**LENG8 Leukocyte receptor cluster member 8 in Homo sapiens (entries 1 to 164 of 328)**

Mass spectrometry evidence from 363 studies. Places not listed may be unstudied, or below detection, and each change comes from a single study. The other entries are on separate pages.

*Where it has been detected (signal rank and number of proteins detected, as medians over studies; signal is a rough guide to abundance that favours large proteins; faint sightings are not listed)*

BT40 cells: #620 of 4600 (1 study)
MUTZ-3 cells: #680 of 4200 (1 study)
iPSC-derived neuronal cells: #1700 of 7600 (1 study)
embryoid bodies: #1700 of 7200 (1 study)
SW1990 cells: #1700 of 7000 (1 study)
HMy2.C1R cells: #2000 of 7700 (1 study)
D283 Med cells: #2300 of 9600 (1 study)
KBM-7 cells: #2100 of 7500 (1 study)
OCI-Ly1 cells: #2300 of 7900 (1 study)
OVCAR-8 cells: #2200 of 6300 (2 studies, 1000 to 3300)
urothelial cells (Homo sapiens with BK polyomavirus): #2500 of 7500 (1 study)
soleus muscle: #2200 of 5800 (1 study)
NALM-6 cells: #2600 of 8100 (1 study)
urothelial cells: #2600 of 7500 (1 study)
renal proximal tubular epithelial cells: #2700 of 7500 (1 study)
PANC-1 cells: #2600 of 6800 (2 studies, 2200 to 3100)
renal proximal tubular epithelial cells (Homo sapiens with BK polyomavirus): #2700 of 7500 (1 study)
A549 cells (Homo sapiens with Simian adenovirus Y25 with Severe acute respiratory syndrome coronavirus 2): #2600 of 6400 (1 study)
RC-K8 cells: #2800 of 7800 (1 study)
N/TERT-1 keratinocytes: #2800 of 6900 (1 study)
HL-60 cells: #2600 of 5900 (1 study)
LS180 cells: #3500 of 11000 (1 study)
A549 cells (Homo sapiens with Influenza A virus): #3200 of 8800 (2 studies, 2600 to 3800)
JJN-3 cells: #3100 of 8400 (1 study)
CD34+ hematopoietic stem/progenitor cells: #2900 of 7000 (1 study)
U937 cells: #2900 of 6800 (2 studies, 1900 to 4000)
H460 cells: #2900 of 6500 (1 study)
iPSC-derived neural cells: #3200 of 8300 (1 study)
PSN1 cells: #3400 of 8900 (1 study)
AMO-1 cells: #2600 of 5300 (1 study)
Flp-In T-REx 293 cells: #3300 of 8300 (1 study)
iPSC-derived neurons: #3200 of 7500 (2 studies, 2100 to 4300)
A375R cells: #2800 of 5600 (1 study)
tumor: #2900 of 6200 (1 study)
Merkel cell carcinoma xenograft tumor (Homo sapiens with Mus musculus): #3900 of 11000 (1 study)
NCI-H929 cells: #3500 of 8500 (1 study)
MM.1S cells: #3000 of 6200 (4 studies, 2700 to 4600)
RKO cells: #3200 of 7000 (3 studies, 3100 to 3200)
Panc 10.05 cells: #2800 of 5500 (1 study)
THP-1 macrophages: #3200 of 7100 (1 study)
fibroblasts (Homo sapiens with Human betaherpesvirus 5): #3100 of 6900 (1 study)
SW620 cells: #3200 of 7200 (2 studies, 2400 to 4100)
T cells: #2400 of 4000 (1 study)
foreskin fibroblasts: #3200 of 7200 (1 study)
K029A cells: #3100 of 6600 (1 study)
THP-1 macrophages (Homo sapiens with Vaccinia virus): #3300 of 7200 (1 study)
K562 cells: #3200 of 7000 (16 studies, middle half 2700 to 3900)
AML blasts: #2900 of 5800 (2 studies, 2600 to 3300)
KM12 cells: #3200 of 6700 (1 study)
TIG-3 cells: #3200 of 6700 (1 study)
HD-MB03 cells: #2600 of 4300 (2 studies, 1700 to 3500)
IMR-90 cells: #3400 of 7500 (1 study)
HT-1080 cells: #3700 of 8500 (2 studies, 3200 to 4200)
iPSC-derived cardiomyocytes: #4200 of 11000 (1 study)
A375 cells: #3300 of 6800 (7 studies, 1800 to 5300)
KMS-34 cells: #2700 of 4700 (1 study)
low-grade serous ovarian cancer cells: #2300 of 3400 (1 study)
HEK293 cells: #3400 of 7100 (24 studies, middle half 3100 to 4000)
cancer cell lines: #3400 of 6900 (2 studies, 2900 to 3800)
KYSE-270 cells: #3700 of 8300 (1 study)
giant cell tumor of bone cells: #3400 of 7000 (1 study)
LM2 cells: #3500 of 7400 (1 study)
OVCAR-3 cells: #3800 of 8700 (2 studies, 3300 to 4300)
DAOY cells: #3500 of 7000 (1 study)
cultured cancer cells: #3800 of 8300 (1 study)
LNCaP cells: #3300 of 6300 (1 study)
induced pluripotent stem cells: #3700 of 7700 (11 studies, middle half 2600 to 4100)
glioma stem cells: #3900 of 8500 (2 studies, 3800 to 4000)
THP-1 cells: #3300 of 6000 (8 studies, middle half 3000 to 3600)
MEL202 R625G-DEG cells: #3800 of 7900 (1 study)
EBC-1 cells: #3600 of 7100 (1 study)
MCF7 cells: #3800 of 7800 (7 studies, 3300 to 6000)
CD4+ T cells: #3800 of 7700 (2 studies, 3000 to 4600)
memory T cells: #3200 of 5500 (1 study)
kidney tubular epithelial cells: #4200 of 9200 (1 study)
AML cells: #3300 of 5800 (4 studies, 2800 to 4400)
osteosarcoma cells: #3700 of 7100 (1 study)
Jurkat cells: #3800 of 7600 (4 studies, 2200 to 4600)
mesenchymal stem cells: #3700 of 7200 (2 studies, 3500 to 3900)
VCaP cells: #3700 of 7100 (1 study)
KM12L4a cells: #3300 of 5600 (1 study)
MOLT-4 cells: #3300 of 5600 (2 studies, 3100 to 3500)
A2780 cells: #3900 of 7600 (2 studies, 3000 to 4700)
embryonic stem cells: #3800 of 7200 (5 studies, 2800 to 4900)
T-REx-293 cells: #4200 of 8900 (1 study)
MIA PaCa-2 cells: #3600 of 6500 (6 studies, 2700 to 4400)
MDA-MB-231 cells: #3700 of 6800 (10 studies, middle half 3500 to 3900)
1BR3-hTERT cells: #3900 of 7400 (1 study)
AsPC-1 cells: #3700 of 6700 (1 study)
naive T cells: #3300 of 5400 (1 study)
HEK293T cells: #3900 of 7200 (17 studies, middle half 3300 to 4700)
SK-MEL-28 cells: #4700 of 11000 (1 study)
Calu-3 cells: #3900 of 7400 (2 studies, 3400 to 4400)
OV231 cells: #3900 of 7200 (1 study)
TEX cells: #3700 of 6800 (1 study)
SNU-C5 cells (Homo sapiens with Escherichia coli): #4400 of 9100 (1 study)
HMC3 cells: #4100 of 8100 (2 studies, 3700 to 4500)
A673 cells: #3700 of 6300 (1 study)
Calu-3 cells (Homo sapiens with Severe acute respiratory syndrome coronavirus 2): #4000 of 7400 (3 studies, 3900 to 4400)
COR-L24 cells: #4300 of 8500 (1 study)
A549 cells: #3900 of 7200 (14 studies, middle half 3200 to 4800)
LP-1 cells: #4200 of 8100 (1 study)
bladder cancer cell lines: #3300 of 4900 (1 study)
LNCaP AI cells: #3800 of 6700 (1 study)
SH-SY5Y cells: #4300 of 8600 (8 studies, middle half 4100 to 4800)
OPM-2 cells: #4200 of 8100 (1 study)
Ramos cells: #3500 of 5500 (2 studies, 3100 to 3900)
SNU-C5 cells: #4200 of 8000 (1 study)
bone marrow mesenchymal stem cells: #3900 of 7100 (1 study)
Hs 578T cells: #3500 of 5600 (2 studies, 3400 to 3700)
BE(2)-C cells: #4100 of 7400 (1 study)
SW480 cells: #4400 of 8500 (3 studies, 2900 to 5300)
HepG2 cells: #4000 of 7200 (9 studies, middle half 3700 to 4600)
peripheral blood leukemia cells: #3600 of 5800 (1 study)
Caco-2 cells (Homo sapiens with Severe acute respiratory syndrome coronavirus 2): #3800 of 6300 (2 studies, 3400 to 4100)
neural progenitor cells: #4100 of 7500 (2 studies, 3600 to 4700)
HCT116 cells: #4100 of 7300 (12 studies, middle half 3500 to 4500)
ARPE-19 cells: #4400 of 8300 (1 study)
Caco-2 cells: #4100 of 7400 (1 study)
MEG-01 cells: #4100 of 7300 (2 studies, 3400 to 4800)
BT-20 cells: #4300 of 8100 (1 study)
cervical squamous cell carcinoma cells: #3800 of 6300 (1 study)
HEK293 Flp-In cells: #4400 of 8400 (1 study)
mobilized peripheral blood CD34+ cells: #4400 of 8300 (1 study)
MDA-MB-468 cells: #4500 of 8800 (2 studies, 4100 to 4900)
TT cells: #4400 of 8100 (1 study)
A549-hACE2 cells: #4000 of 6700 (1 study)
A549-hACE2 cells (Homo sapiens with Severe acute respiratory syndrome coronavirus 2): #4000 of 6700 (1 study)
HT-29 cells: #4500 of 8300 (4 studies, 2300 to 5300)
A549-ACE2 cells: #3800 of 6000 (2 studies, 3400 to 4200)
U-87 MG cells: #4400 of 7900 (2 studies, 4000 to 4700)
fibroblasts (Homo sapiens with human cytomegalovirus): #4000 of 6600 (1 study)
cerebral organoids: #4300 of 7700 (2 studies, 3700 to 4900)
iPSC-derived microglia: #4000 of 6500 (1 study)
1321N1 cells: #5100 of 11000 (1 study)
A549-ACE2 cells (Homo sapiens with Severe acute respiratory syndrome coronavirus 2): #3800 of 6000 (2 studies, 3400 to 4300)
A549-ACE2 cells (Homo sapiens with Severe acute respiratory syndrome-related coronavirus): #3700 of 5700 (1 study)
BT-549 cells: #4200 of 7200 (2 studies, 4200 to 4300)
trophectoderm-like cells: #4600 of 8600 (1 study)
DLD-1 cells: #4700 of 8900 (3 studies, 1700 to 5400)
peripheral blood mononuclear cells: #3900 of 5900 (1 study)
Flp-In 293 cells: #4400 of 7700 (1 study)
MD55A3 cells: #4400 of 7700 (1 study)
22Rv1 cells: #4300 of 7300 (1 study)
Ishikawa cells: #4200 of 6800 (1 study)
NCI-H660 cells: #4900 of 9500 (1 study)
T-ALL cells: #4400 of 7500 (1 study)
JeKo-1 cells: #3800 of 5500 (1 study)
bone marrow plasma cells: #3900 of 5900 (1 study)
colon organoids: #4200 of 6800 (1 study)
proximal tubular epithelial cells: #4100 of 6400 (1 study)
HFFF2 cells (Homo sapiens with Human betaherpesvirus 5): #4200 of 6800 (1 study)
SU.86.86 cells: #4600 of 7900 (1 study)
lymphoma cell lines: #4900 of 9100 (1 study)
NCI-H1568 cells: #4400 of 7200 (1 study)
T47D cells: #4300 of 6900 (1 study)
fibroblasts: #4400 of 7300 (3 studies, 3700 to 4600)
PC-3 cells: #4700 of 8300 (2 studies, 3600 to 5800)
HFFF-TERT fibroblasts (Homo sapiens with Human betaherpesvirus 5): #4300 of 7000 (2 studies, 4100 to 4600)
U1 cells (Homo sapiens with Human immunodeficiency virus 1): #4200 of 6400 (1 study)
retinal pigment epithelium: #4400 of 7100 (1 study)
MV4-11 cells: #4500 of 7400 (3 studies, 4200 to 4600)
SUM159PT cells: #4200 of 6400 (2 studies, 3800 to 4500)
glioblastoma cells: #4400 of 7200 (1 study)